**Collagen type XI alpha 1 chain (COL11A1), Gallus gallus [A0A8V0ZUR6]**

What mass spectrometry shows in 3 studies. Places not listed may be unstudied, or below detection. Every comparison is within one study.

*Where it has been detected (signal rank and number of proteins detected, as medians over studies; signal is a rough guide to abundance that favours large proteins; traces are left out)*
* blood plasma | no. 210 of 660 (1 study)
* embryonic fibroblasts | no. 440 of 2300 (1 study)
* brain | no. 3200 of 6300 (1 study)